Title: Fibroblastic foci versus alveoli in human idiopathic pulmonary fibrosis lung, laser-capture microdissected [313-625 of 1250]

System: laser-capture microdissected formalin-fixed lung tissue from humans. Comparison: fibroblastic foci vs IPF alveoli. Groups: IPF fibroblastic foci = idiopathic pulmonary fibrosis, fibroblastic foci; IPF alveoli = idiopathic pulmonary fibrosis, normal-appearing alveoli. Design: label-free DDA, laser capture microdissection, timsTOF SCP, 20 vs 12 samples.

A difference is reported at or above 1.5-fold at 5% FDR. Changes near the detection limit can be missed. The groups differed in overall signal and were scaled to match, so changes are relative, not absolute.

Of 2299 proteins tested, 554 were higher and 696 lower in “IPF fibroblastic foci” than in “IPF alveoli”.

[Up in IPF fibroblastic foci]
TUBB6 Tubulin beta-6 chain [4.2×, 20/20 agree]
SARS1 Serine--tRNA ligase, cytoplasmic [4.1×, 20/20 agree]
TMOD3 Tropomodulin-3 [4.1×, 20/20 agree]
ROCK2 Rho-associated protein kinase 2 [4×, 20/20 agree]
CIRBP Cold-inducible RNA-binding protein [4×, 20/20 agree]
TIMP3 Metalloproteinase inhibitor 3 [4×, 16/20 agree]
ATP5PF ATP synthase peripheral stalk subunit F6, mitochondrial [4×, 20/20 agree]
DHX30 ATP-dependent RNA helicase DHX30 [4×, 16/18 agree]
EFEMP1 EGF-containing fibulin-like extracellular matrix protein 1 [4×, 20/20 agree]
CARS1 Cysteine--tRNA ligase, cytoplasmic [4×, 18/18 agree]
SNX6 Sorting nexin-6 [4×, 20/20 agree]
CNP 2',3'-cyclic-nucleotide 3'-phosphodiesterase [4×, 20/20 agree]
CRIP2 Cysteine-rich protein 2 [3.9×, 20/20 agree]
SEPTIN7 Septin-7 [3.9×, 20/20 agree]
ATP5PD ATP synthase peripheral stalk subunit d, mitochondrial [3.9×, 20/20 agree]
EIF4G2 Eukaryotic translation initiation factor 4 gamma 2 [3.8×, 19/20 agree]
C1QB Complement C1q subcomponent subunit B [3.8×, 20/20 agree]
PAFAH1B1 Platelet-activating factor acetylhydrolase IB subunit beta [3.8×, 20/20 agree]
HDGF Hepatoma-derived growth factor [3.8×, 20/20 agree]
HCLS1 Hematopoietic lineage cell-specific protein [3.8×, 20/20 agree]
MYLK Myosin light chain kinase, smooth muscle [3.8×, 20/20 agree]
PGAM1 Phosphoglycerate mutase 1 [3.8×, 20/20 agree]
DCTN3 Dynactin subunit 3 [3.8×, 20/20 agree]
BSN Protein bassoon [3.7×, 18/18 agree]
COL6A3 Collagen alpha-3(VI) chain [3.7×, 20/20 agree]
PTK7 Inactive tyrosine-protein kinase 7 [3.7×, 19/20 agree]
ACTN1 Alpha-actinin-1 [3.7×, 20/20 agree]
RARS1 Arginine--tRNA ligase, cytoplasmic [3.7×, 20/20 agree]
C9 Complement component C9 [3.7×, 19/20 agree]
SEPTIN9 Septin-9 [3.7×, 20/20 agree]
NDRG2 Protein NDRG2 [3.7×, 20/20 agree]
PLPBP Pyridoxal phosphate homeostasis protein [3.7×, 19/20 agree]
RAB2A Ras-related protein Rab-2A [3.6×, 20/20 agree]
SNRPA1 U2 small nuclear ribonucleoprotein A' [3.6×, 16/19 agree]
S100A10 Protein S100-A10 [3.6×, 19/20 agree]
SORBS3 Vinexin [3.5×, 20/20 agree]
EIF1AY Eukaryotic translation initiation factor 1A, Y-chromosomal [3.5×, 20/20 agree]
CPNE1 Copine-1 [3.5×, 20/20 agree]
HNRNPDL Heterogeneous nuclear ribonucleoprotein D-like [3.5×, 20/20 agree]
MESD LRP chaperone MESD [3.5×, 20/20 agree]
ARL8B ADP-ribosylation factor-like protein 8B [3.5×, 20/20 agree]
HOOK3 Protein Hook homolog 3 [3.5×, 18/19 agree]
PRPF8 Pre-mRNA-processing-splicing factor 8 [3.5×, 18/19 agree]
PHGDH D-3-phosphoglycerate dehydrogenase [3.5×, 20/20 agree]
UGP2 UTP--glucose-1-phosphate uridylyltransferase [3.5×, 20/20 agree]
PPIB Peptidyl-prolyl cis-trans isomerase B [3.4×, 20/20 agree]
EIF4G1 Eukaryotic translation initiation factor 4 gamma 1 [3.4×, 20/20 agree]
HDGFL2 Hepatoma-derived growth factor-related protein 2 [3.4×, 20/20 agree]
TLN2 Talin-2 [3.4×, 20/20 agree]
ALDOC Fructose-bisphosphate aldolase C [3.4×, 20/20 agree]
PMM2 Phosphomannomutase 2 [3.4×, 20/20 agree]
YKT6 Synaptobrevin homolog YKT6 [3.4×, 20/20 agree]
MZB1 Marginal zone B- and B1-cell-specific protein [3.4×, 16/18 agree]
FLNA Filamin-A [3.4×, 20/20 agree]
FABP3 Fatty acid-binding protein, heart [3.3×, 18/20 agree]
MRC2 C-type mannose receptor 2 [3.3×, 17/20 agree]
MANF Mesencephalic astrocyte-derived neurotrophic factor [3.3×, 20/20 agree]
GLOD4 Glyoxalase domain-containing protein 4 [3.3×, 20/20 agree]
CORO1C Coronin-1C [3.3×, 20/20 agree]
NEDD8 Ubiquitin-like protein NEDD8 [3.3×, 20/20 agree]
RHOG Rho-related GTP-binding protein RhoG [3.3×, 20/20 agree]
PSMD13 26S proteasome non-ATPase regulatory subunit 13 [3.3×, 20/20 agree]
THBS1 Thrombospondin-1 [3.2×, 17/20 agree]
BZW1 eIF5-mimic protein 2 [3.2×, 19/20 agree]
DNAJC8 DnaJ homolog subfamily C member 8 [3.2×, 20/20 agree]
RBX1 E3 ubiquitin-protein ligase RBX1 [3.2×, 20/20 agree]
FERMT2 Fermitin family homolog 2 [3.2×, 20/20 agree]
DPT Dermatopontin [3.2×, 20/20 agree]
STRAP Serine-threonine kinase receptor-associated protein [3.2×, 20/20 agree]
GMPR2 GMP reductase 2 [3.2×, 8/8 agree]
RAP1A Ras-related protein Rap-1A [3.1×, 20/20 agree]
ITIH1 Inter-alpha-trypsin inhibitor heavy chain H1 [3.1×, 20/20 agree]
OXCT1 Succinyl-CoA:3-ketoacid coenzyme A transferase 1, mitochondrial [3.1×, 20/20 agree]
EIF3B Eukaryotic translation initiation factor 3 subunit B [3.1×, 19/20 agree]
PYGL Glycogen phosphorylase, liver form [3.1×, 20/20 agree]
CALR Calreticulin [3.1×, 20/20 agree]
MYO1E Unconventional myosin-Ie [3.1×, 20/20 agree]
TMED2 Transmembrane emp24 domain-containing protein 2 [3.1×, 16/18 agree]
STT3A Dolichyl-diphosphooligosaccharide--protein glycosyltransferase subunit STT3A [3.1×, 20/20 agree]
SEPTIN2 Septin-2 [3.1×, 20/20 agree]
ARPC1B Actin-related protein 2/3 complex subunit 1B [3.1×, 20/20 agree]
EFTUD2 116 kDa U5 small nuclear ribonucleoprotein component [3×, 19/20 agree]
C4BPA C4b-binding protein alpha chain [3×, 20/20 agree]
LGALS1 Galectin-1 [3×, 20/20 agree]
CD81 CD81 antigen [3×, 19/20 agree]
VWF von Willebrand factor [3×, 16/20 agree]
MYH10 Myosin-10 [3×, 20/20 agree]
C7 Complement component C7 [3×, 20/20 agree]
LSM6 U6 snRNA-associated Sm-like protein LSm6 [3×, 17/17 agree]
SERPINH1 Serpin H1 [2.9×, 19/20 agree]
DDX46 Probable ATP-dependent RNA helicase DDX46 [2.9×, 20/20 agree]
GBE1 1,4-alpha-glucan-branching enzyme [2.9×, 20/20 agree]
NCL Nucleolin [2.9×, 20/20 agree]
EMILIN1 EMILIN-1 [2.9×, 20/20 agree]
FAM98B Protein FAM98B [2.9×, 19/19 agree]
ALDH1B1 Aldehyde dehydrogenase X, mitochondrial [2.9×, 19/20 agree]
VPS4B Vacuolar protein sorting-associated protein 4B [2.9×, 18/20 agree]
TNXB Tenascin-X [2.9×, 19/20 agree]
RPL17 Large ribosomal subunit protein uL22 [2.9×, 20/20 agree]
FBN1 Fibrillin-1 [2.9×, 20/20 agree]
MRC1 Macrophage mannose receptor 1 [2.9×, 19/20 agree]
APEX1 DNA repair nuclease/redox regulator APEX1 [2.9×, 20/20 agree]
CALU Calumenin [2.9×, 20/20 agree]
TWF2 Twinfilin-2 [2.8×, 20/20 agree]
RANBP1 Ran-specific GTPase-activating protein [2.8×, 20/20 agree]
RAD23B UV excision repair protein RAD23 homolog B [2.8×, 20/20 agree]
ADIRF Adipogenesis regulatory factor [2.8×, 16/20 agree]
IFI16 Gamma-interferon-inducible protein 16 [2.8×, 18/20 agree]
PSMD12 26S proteasome non-ATPase regulatory subunit 12 [2.8×, 20/20 agree]
RPL32 Large ribosomal subunit protein eL32 [2.8×, 20/20 agree]
MYO1D Unconventional myosin-Id [2.8×, 20/20 agree]
RPL3 Large ribosomal subunit protein uL3 [2.8×, 20/20 agree]
STK24 Serine/threonine-protein kinase 24 [2.8×, 18/20 agree]
CLC Galectin-10 [2.8×, 17/19 agree]
ASPH Aspartyl/asparaginyl beta-hydroxylase [2.8×, 20/20 agree]
FN1 Fibronectin [2.8×, 18/20 agree]
CYC1 Cytochrome c1, heme protein, mitochondrial [2.8×, 18/20 agree]
UBE2M NEDD8-conjugating enzyme Ubc12 [2.8×, 20/20 agree]
COX4I1 Cytochrome c oxidase subunit 4 isoform 1, mitochondrial [2.7×, 19/20 agree]
HSPA2 Heat shock-related 70 kDa protein 2 [2.7×, 20/20 agree]
DPYSL3 Dihydropyrimidinase-related protein 3 [2.7×, 20/20 agree]
EPS15L1 Epidermal growth factor receptor substrate 15-like 1 [2.7×, 19/20 agree]
PTBP1 Polypyrimidine tract-binding protein 1 [2.7×, 20/20 agree]
ITIH4 Inter-alpha-trypsin inhibitor heavy chain H4 [2.7×, 18/20 agree]
LAMTOR1 Ragulator complex protein LAMTOR1 [2.7×, 20/20 agree]
YBX3 Y-box-binding protein 3 [2.7×, 20/20 agree]
AP2A1 AP-2 complex subunit alpha-1 [2.7×, 20/20 agree]
SRPRB Signal recognition particle receptor subunit beta [2.7×, 19/20 agree]
CTSL Procathepsin L [2.7×, 19/20 agree]
HINT1 Adenosine 5'-monophosphoramidase HINT1 [2.7×, 20/20 agree]
EFEMP2 EGF-containing fibulin-like extracellular matrix protein 2 [2.6×, 20/20 agree]
VPS13C Intermembrane lipid transfer protein VPS13C [2.6×, 19/20 agree]
C1QC Complement C1q subcomponent subunit C [2.6×, 20/20 agree]
SLK STE20-like serine/threonine-protein kinase [2.6×, 20/20 agree]
DUSP3 Dual specificity protein phosphatase 3 [2.6×, 20/20 agree]
ATP5F1C ATP synthase F(1) complex subunit gamma, mitochondrial [2.6×, 20/20 agree]
TNS1 Tensin-1 [2.6×, 20/20 agree]
SPON1 Spondin-1 [2.6×, 20/20 agree]
HNRNPH2 Heterogeneous nuclear ribonucleoprotein H2 [2.6×, 19/20 agree]
HSPH1 Heat shock protein 105 kDa [2.6×, 19/19 agree]
COL6A1 Collagen alpha-1(VI) chain [2.6×, 20/20 agree]
COL6A2 Collagen alpha-2(VI) chain [2.6×, 20/20 agree]
TPD52L2 Tumor protein D54 [2.6×, 20/20 agree]
H6PD GDH/6PGL endoplasmic bifunctional protein [2.6×, 19/20 agree]
EIF2S2 Eukaryotic translation initiation factor 2 subunit 2 [2.6×, 20/20 agree]
SUB1 Activated RNA polymerase II transcriptional coactivator p15 [2.6×, 20/20 agree]
STIP1 Stress-induced-phosphoprotein 1 [2.6×, 20/20 agree]
SNRPA U1 small nuclear ribonucleoprotein A [2.6×, 20/20 agree]
PAICS Bifunctional phosphoribosylaminoimidazole carboxylase/phosphoribosylaminoimidazole succinocarboxamide synthetase [2.6×, 20/20 agree]
SLC35F6 Solute carrier family 35 member F6 [2.6×, 14/15 agree]
RBM12B RNA-binding protein 12B [2.6×, 12/12 agree]
CLIC4 Chloride intracellular channel protein 4 [2.5×, 20/20 agree]
VAV1 Proto-oncogene vav [2.5×, 12/13 agree]
DYNC1LI2 Cytoplasmic dynein 1 light intermediate chain 2 [2.5×, 20/20 agree]
F13A1 Coagulation factor XIII A chain [2.5×, 19/20 agree]
HACD2 Very-long-chain (3R)-3-hydroxyacyl-CoA dehydratase 2 [2.5×, 13/13 agree]

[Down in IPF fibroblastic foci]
ECM1 Extracellular matrix protein 1 [5.2×, 20/20 agree]
SLC27A3 Long-chain fatty acid transport protein 3 [5.2×, 4/4 agree]
RO60 RNA-binding protein RO60 [5.2×, 20/20 agree]
HLA-DPB1 HLA class II histocompatibility antigen, DP beta 1 chain [5.1×, 9/9 agree]
NEU2 Sialidase-2 [5.1×, 9/9 agree]
CUL4A Cullin-4A [5.1×, 17/17 agree]
TRABD TraB domain-containing protein [5.1×, 2/2 agree]
LMO7 LIM domain only protein 7 [5×, 19/19 agree]
LAMB3 Laminin subunit beta-3 [5×, 17/17 agree]
PKP1 Plakophilin-1 [5×, 18/20 agree]
AMY1B Alpha-amylase 1B [5×, 17/20 agree]
LAMP3 Lysosome-associated membrane glycoprotein 3 [5×, 5/6 agree]
NCSTN Nicastrin [4.9×, 17/17 agree]
CD109 CD109 antigen [4.9×, 16/16 agree]
SNX12 Sorting nexin-12 [4.9×, 20/20 agree]
KRT19 Keratin, type I cytoskeletal 19 [4.8×, 20/20 agree]
DPP4 Dipeptidyl peptidase 4 [4.8×, 9/9 agree]
LGALS7 Galectin-7 [4.7×, 19/20 agree]
ARPIN Arpin [4.7×, 20/20 agree]
HLA-DQB1 HLA class II histocompatibility antigen, DQ beta 1 chain [4.7×, 20/20 agree]
ERMP1 Endoplasmic reticulum metallopeptidase 1 [4.7×, 8/8 agree]
NHERF1 Na(+)/H(+) exchange regulatory cofactor NHE-RF1 [4.7×, 19/20 agree]
DNM1 Dynamin-1 [4.6×, 7/7 agree]
NCCRP1 F-box only protein 50 [4.6×, 19/20 agree]
NQO2 Ribosyldihydronicotinamide dehydrogenase [quinone] [4.6×, 17/17 agree]
APOD Apolipoprotein D [4.5×, 19/20 agree]
TST Thiosulfate sulfurtransferase [4.5×, 11/11 agree]
ARG1 Arginase-1 [4.5×, 20/20 agree]
GALNT2 Polypeptide N-acetylgalactosaminyltransferase 2 [4.4×, 18/18 agree]
ITGAM Integrin alpha-M [4.4×, 20/20 agree]
HLA-A HLA class I histocompatibility antigen, A alpha chain [4.4×, 20/20 agree]
DCLK1 Serine/threonine-protein kinase DCLK1 [4.3×, 20/20 agree]
ABCD3 ATP-binding cassette sub-family D member 3 [4.3×, 11/11 agree]
ANK3 Ankyrin-3 [4.3×, 12/13 agree]
ARHGEF2 Rho guanine nucleotide exchange factor 2 [4.2×, 17/17 agree]
HMGCL Hydroxymethylglutaryl-CoA lyase, mitochondrial [4.2×, 14/14 agree]
ATAD3B ATPase family AAA domain-containing protein 3B [4.2×, 18/18 agree]
CLNS1A Methylosome subunit pICln [4.2×, 11/11 agree]
ARHGAP18 Rho GTPase-activating protein 18 [4.2×, 15/15 agree]
POF1B Protein POF1B [4.2×, 17/19 agree]
DDX23 Probable ATP-dependent RNA helicase DDX23 [4.2×, 12/12 agree]
CD34 Hematopoietic progenitor cell antigen CD34 [4.2×, 18/18 agree]
ALOX15B Polyunsaturated fatty acid lipoxygenase ALOX15B [4.1×, 4/4 agree]
SDR9C7 Short-chain dehydrogenase/reductase family 9C member 7 [4.1×, 19/20 agree]
CPE Carboxypeptidase E [4.1×, 15/15 agree]
APOBR Apolipoprotein B receptor [4×, 16/18 agree]
FASN Fatty acid synthase [4×, 20/20 agree]
SCGB1D2 Secretoglobin family 1D member 2 [4×, 14/19 agree]
STXBP3 Syntaxin-binding protein 3 [4×, 12/12 agree]
KRT8 Keratin, type II cytoskeletal 8 [4×, 20/20 agree]
ADD2 Beta-adducin [4×, 13/13 agree]
ALOX5AP Arachidonate 5-lipoxygenase-activating protein [4×, 20/20 agree]
CRYBG1 Beta/gamma crystallin domain-containing protein 1 [4×, 11/11 agree]
BAG2 BAG family molecular chaperone regulator 2 [4×, 20/20 agree]
PAPSS2 Bifunctional 3'-phosphoadenosine 5'-phosphosulfate synthase 2 [4×, 13/14 agree]
CNRIP1 CB1 cannabinoid receptor-interacting protein 1 [4×, 5/5 agree]
BCKDHA 2-oxoisovalerate dehydrogenase subunit alpha, mitochondrial [4×, 2/2 agree]
PSMB3 Proteasome subunit beta type-3 [4×, 20/20 agree]
UPF2 Regulator of nonsense transcripts 2 [4×, 5/5 agree]
HBA1 Hemoglobin subunit alpha [3.9×, 20/20 agree]
PODXL Podocalyxin [3.9×, 19/19 agree]
UBE2V2 Ubiquitin-conjugating enzyme E2 variant 2 [3.9×, 13/13 agree]
SLC34A2 Sodium-dependent phosphate transport protein 2B [3.9×, 17/18 agree]
SERPINA12 Serpin A12 [3.8×, 19/20 agree]
SUSD2 Sushi domain-containing protein 2 [3.8×, 19/20 agree]
AZGP1 Zinc-alpha-2-glycoprotein [3.8×, 19/20 agree]
SGSH N-sulphoglucosamine sulphohydrolase [3.8×, 7/7 agree]
SRSF10 Serine/arginine-rich splicing factor 10 [3.8×, 11/11 agree]
ALCAM CD166 antigen [3.8×, 13/13 agree]
GPD1 Glycerol-3-phosphate dehydrogenase [NAD(+)], cytoplasmic [3.8×, 10/10 agree]
CAD Multifunctional protein CAD [3.8×, 15/15 agree]
SERPINB8 Serpin B8 [3.8×, 20/20 agree]
H2AZ1 Histone H2A.Z [3.8×, 19/19 agree]
CMPK1 UMP-CMP kinase [3.8×, 20/20 agree]
TAP1 Antigen peptide transporter 1 [3.7×, 19/19 agree]
KLK10 Kallikrein-10 [3.7×, 6/6 agree]
AHCYL2 Adenosylhomocysteinase 3 [3.7×, 11/11 agree]
ALDH3B1 Aldehyde dehydrogenase family 3 member B1 [3.7×, 5/6 agree]
CKAP5 Cytoskeleton-associated protein 5 [3.7×, 10/11 agree]
PAXX Protein PAXX [3.7×, 20/20 agree]
PDLIM2 PDZ and LIM domain protein 2 [3.7×, 20/20 agree]
JUP Junction plakoglobin [3.7×, 18/20 agree]
S100A14 Protein S100-A14 [3.7×, 18/20 agree]
ACSL1 Long-chain-fatty-acid--CoA ligase 1 [3.7×, 19/19 agree]
RNF213 E3 ubiquitin-protein ligase RNF213 [3.7×, 7/7 agree]
TCOF1 Treacle protein [3.7×, 19/19 agree]
CTSE Cathepsin E [3.7×, 5/5 agree]
PRMT5 Protein arginine N-methyltransferase 5 [3.6×, 20/20 agree]
BAX Apoptosis regulator BAX [3.6×, 20/20 agree]
CD55 Complement decay-accelerating factor [3.6×, 14/14 agree]
EMC2 ER membrane protein complex subunit 2 [3.6×, 10/10 agree]
CHI3L1 Chitinase-3-like protein 1 [3.6×, 13/13 agree]
KRT7 Keratin, type II cytoskeletal 7 [3.6×, 20/20 agree]
LRBA Lipopolysaccharide-responsive and beige-like anchor protein [3.6×, 19/19 agree]
SFN 14-3-3 protein sigma [3.6×, 19/20 agree]
BCAM Basal cell adhesion molecule [3.6×, 17/20 agree]
GCLM Glutamate--cysteine ligase regulatory subunit [3.5×, 15/15 agree]
IFI30 Gamma-interferon-inducible lysosomal thiol reductase [3.5×, 14/15 agree]
MUC1 Mucin-1 [3.4×, 9/9 agree]
SLC44A2 Choline transporter-like protein 2 [3.4×, 19/19 agree]
PSMB5 Proteasome subunit beta type-5 [3.4×, 20/20 agree]
MPST 3-mercaptopyruvate sulfurtransferase [3.4×, 17/19 agree]
SPR Sepiapterin reductase [3.4×, 13/13 agree]
ITGA3 Integrin alpha-3 [3.4×, 16/16 agree]
SH3KBP1 SH3 domain-containing kinase-binding protein 1 [3.4×, 18/18 agree]
SYNGR2 Synaptogyrin-2 [3.4×, 20/20 agree]
PTGR2 Prostaglandin reductase 2 [3.3×, 9/9 agree]
HNMT Histamine N-methyltransferase [3.3×, 20/20 agree]
CAVIN2 Caveolae-associated protein 2 [3.3×, 20/20 agree]
CTNNB1 Catenin beta-1 [3.3×, 20/20 agree]
PRCP Lysosomal Pro-X carboxypeptidase [3.3×, 20/20 agree]
OGFR Opioid growth factor receptor [3.3×, 9/9 agree]
TMEM245 Transmembrane protein 245 [3.3×, 11/11 agree]
WAS Actin nucleation-promoting factor WAS [3.3×, 11/11 agree]
DTD1 D-aminoacyl-tRNA deacylase 1 [3.2×, 20/20 agree]
ACADS Short-chain specific acyl-CoA dehydrogenase, mitochondrial [3.2×, 18/18 agree]
RGN Regucalcin [3.2×, 15/15 agree]
HLA-B HLA class I histocompatibility antigen, B alpha chain [3.2×, 20/20 agree]
ACSS2 Acetyl-coenzyme A synthetase, cytoplasmic [3.2×, 6/6 agree]
NAPRT Nicotinate phosphoribosyltransferase [3.2×, 20/20 agree]
HEBP1 Heme-binding protein 1 [3.2×, 20/20 agree]
PSMB4 Proteasome subunit beta type-4 [3.2×, 20/20 agree]
TPP1 Tripeptidyl-peptidase 1 [3.2×, 18/18 agree]
HBD Hemoglobin subunit delta [3.2×, 17/20 agree]
HBB Hemoglobin subunit beta [3.2×, 19/20 agree]
LYZ Lysozyme C [3.2×, 19/20 agree]
STXBP2 Syntaxin-binding protein 2 [3.2×, 20/20 agree]
MGST1 Microsomal glutathione S-transferase 1 [3.2×, 8/9 agree]
PMPCA Mitochondrial-processing peptidase subunit alpha [3.2×, 12/12 agree]
GSDMA Gasdermin-A [3.2×, 19/20 agree]
SERPINB7 Serpin B7 [3.1×, 19/20 agree]
AQP5 Aquaporin-5 [3.1×, 9/10 agree]
CAT Catalase [3.1×, 19/20 agree]
VAMP5 Vesicle-associated membrane protein 5 [3.1×, 9/9 agree]
MTA2 Metastasis-associated protein MTA2 [3.1×, 16/16 agree]
TBXAS1 Thromboxane-A synthase [3.1×, 11/14 agree]
H3-7 Histone H3-7 [3.1×, 20/20 agree]
PCK2 Phosphoenolpyruvate carboxykinase [GTP], mitochondrial [3.1×, 14/14 agree]
OSGEP tRNA N6-adenosine threonylcarbamoyltransferase [3.1×, 11/11 agree]
CD36 Platelet glycoprotein 4 [3.1×, 15/15 agree]
GIMAP1 GTPase IMAP family member 1 [3×, 18/18 agree]
VPS4A Vacuolar protein sorting-associated protein 4A [3×, 13/13 agree]
PSMD7 26S proteasome non-ATPase regulatory subunit 7 [3×, 17/17 agree]
MGST2 Microsomal glutathione S-transferase 2 [3×, 20/20 agree]
NME3 Nucleoside diphosphate kinase 3 [3×, 13/15 agree]
QNG1 Queuosine 5'-phosphate N-glycosylase/hydrolase [3×, 15/15 agree]
RBM12 RNA-binding protein 12 [3×, 19/19 agree]
PALM2AKAP2 PALM2-AKAP2 fusion protein [3×, 19/19 agree]
PSMB9 Proteasome subunit beta type-9 [3×, 19/19 agree]
SERPINB1 Leukocyte elastase inhibitor [2.9×, 20/20 agree]
GGCT Gamma-glutamylcyclotransferase [2.9×, 19/20 agree]
UBXN1 UBX domain-containing protein 1 [2.9×, 20/20 agree]
MX1 Interferon-induced GTP-binding protein Mx1 [2.9×, 11/11 agree]
MYEF2 Myelin expression factor 2 [2.9×, 3/3 agree]
PSMB6 Proteasome subunit beta type-6 [2.9×, 20/20 agree]
CCAR2 Cell cycle and apoptosis regulator protein 2 [2.9×, 17/17 agree]
NADSYN1 Glutamine-dependent NAD(+) synthetase [2.9×, 6/6 agree]